## APX1, L-ascorbate peroxidase 1, cytosolic, Arabidopsis thaliana [Q05431]

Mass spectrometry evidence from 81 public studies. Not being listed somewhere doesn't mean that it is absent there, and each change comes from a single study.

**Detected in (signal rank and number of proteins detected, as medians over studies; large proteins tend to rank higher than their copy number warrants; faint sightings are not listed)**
- cell suspension culture  no. 13 of 4800 (1 study)
- root  no. 46 of 4800 (7 studies, 30 to 140)
- cultured cells  no. 42 of 3500 (3 studies, 33 to 140)
- whole plant  no. 62 of 4600 (5 studies, 27 to 83)
- mature pollen  no. 67 of 3700 (1 study)
- seedling  no. 70 of 3800 (20 studies, middle half 62 to 100)
- shoot  no. 85 of 4400 (5 studies, 56 to 590)
- rosette  no. 92 of 2500 (5 studies, 57 to 120)
- leaf epidermis (Arabidopsis thaliana with Fusarium graminearum)  no. 120 of 3600 (1 study)
- leaf epidermis  no. 130 of 3700 (1 study)
- leaf  no. 110 of 2300 (16 studies, middle half 91 to 180)
- seedling (Arabidopsis thaliana with Actinacidiphila cocklensis)  no. 150 of 2400 (1 study)
- seedling (Arabidopsis thaliana with Actinacidiphila bryophytorum)  no. 180 of 2400 (1 study)
- embryo  no. 440 of 1900 (1 study)
- leaf trichomes  no. 410 of 940 (1 study)
- seed  no. 2600 of 7800 (1 study)

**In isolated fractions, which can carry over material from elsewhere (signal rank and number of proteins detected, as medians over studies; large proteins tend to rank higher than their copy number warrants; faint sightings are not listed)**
- cell suspension culture, soluble fraction  no. 2 of 6000 (1 study)
- hypocotyl, cytosol  no. 18 of 2900 (1 study)
- cotyledon, soluble fraction  no. 72 of 1800 (1 study)
- leaf, Golgi apparatus  no. 49 of 730 (1 study)
- pollen, mitochondria  no. 81 of 880 (1 study)
- leaf, ammonium sulfate fraction  no. 100 of 1300 (1 study)
- leaf, membranes  no. 130 of 2000 (2 studies, 74 to 190)
- hypocotyl, membranes  no. 100 of 910 (1 study)
- cultured cells, clathrin-coated vesicles  no. 210 of 3400 (1 study)
- leaf, apoplastic fluid  no. 160 of 1300 (1 study)
- root, plasma membrane  no. 320 of 4800 (1 study)
- leaf apoplast, apoplastic fluid (Arabidopsis thaliana with Albugo laibachii)  no. 250 of 2000 (1 study)
- inflorescence, nuclei-enriched extract  no. 340 of 3200 (1 study)
- seedling, heat-stable proteome  no. 160 of 650 (1 study)
- leaf apoplast, apoplastic fluid  no. 270 of 1400 (2 studies, 240 to 300)
- leaf apoplast, apoplastic fluid (Arabidopsis thaliana with Albugo candida)  no. 380 of 2000 (1 study)
- leaf nuclei, nuclear extract  no. 350 of 1600 (1 study)
- chloroplasts  no. 720 of 3700 (1 study)

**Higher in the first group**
- YFP-AFP2 overexpression vs dwa1 dwa2 double mutant, both in dwa1 dwa2 background — dry seeds of Arabidopsis thaliana — quantified only in YFP-AFP2 dwa1 dwa2 (n=3)
- 8 h high light vs normal light — leaves of 5-week-old Arabidopsis thaliana Col-0 plants — 1.7x (n=4)
- G. diazotrophicus PAL5 volatiles (21 days) vs no volatiles — roots of Arabidopsis thaliana seedlings — 1.8x (n=3)
- 48 h vs 26 h after imbibition — seeds of Arabidopsis thaliana Col-0 — 85x (n=3)
- 72 h vs 48 h after imbibition — seeds of Arabidopsis thaliana Col-0 — 2.1x (n=3)
- imbibed (48 h) vs after-ripened seeds, monosomal fraction — seeds of Arabidopsis thaliana accession Col-0 — 6.3x (n=3)
- lincomycin vs untreated, in Col-0 — 6-day-old Arabidopsis thaliana Col-0 seedlings — 1.6x (n=3)
- nitrogen starvation vs control with nitrogen — Arabidopsis thaliana Col-0 plants — 1.7x (n=4)
- nitrogen starvation vs control with nitrogen, in atg5 knockout — Arabidopsis thaliana plants — 1.7x (n=4)
- nitrogen starvation vs control with nitrogen, in atg7 knockout — Arabidopsis thaliana plants — 1.8x (n=4)
- nitrogen starvation vs control with nitrogen, in atg8 nine-gene mutant — Arabidopsis thaliana plants — 1.7x (n=4)

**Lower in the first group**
- phosphate vs phosphate-starved — Arabidopsis thaliana suspension cell cultures — 1.8x (n=4)
- phosphate vs phosphite — Arabidopsis thaliana suspension cell cultures — 1.5x (n=4)
- iron deficiency vs control — rosette leaves of hydroponically grown Arabidopsis thaliana Col-0 plants — 3.6x (n=4)
- simultaneous copper and iron deficiency vs control — rosette leaves of hydroponically grown Arabidopsis thaliana Col-0 plants — 3.1x (n=4)
- Cvi-0 vs Col-0, imbibed seeds, monosomal fraction — seeds of Arabidopsis thaliana accession Cvi-0 vs seeds of Arabidopsis thaliana accession Col-0 — 6.5x (n=3)
- Cvi-0 vs Col-0, imbibed seeds, polysomal fraction — seeds of Arabidopsis thaliana accession Cvi-0 vs seeds of Arabidopsis thaliana accession Col-0 — 4.1x (n=3)
- chs5 mutant vs Col-0 wild type, both mock-inoculated — axenic Arabidopsis thaliana seedlings grown in vitro for 24 days — 2x (n=3)

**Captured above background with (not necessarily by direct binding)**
- NRPD1-3xFLAG pull-down vs nrpd1-3 mutant without tag — anti-FLAG pull-downs from flowers of Arabidopsis thaliana — 3.4x (n=3)
- SCE1-mVenus pull-down vs VAM3-mVenus and SHR-mVenus negative-control pull-downs — anti-GFP pull-downs from Arabidopsis thaliana root cultures expressing SCE1-mVenus — quantified only in SCE1 control (n=3)
- 5PCP-InsP5 bead pull-down vs control beads — shoots of 3-week-old Arabidopsis thaliana seedlings — quantified only in InsP7 analog beads (n=2)

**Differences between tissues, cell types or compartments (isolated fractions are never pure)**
- purified trichomes vs trichome-depleted leaf — Arabidopsis thaliana — 11x lower (n=4)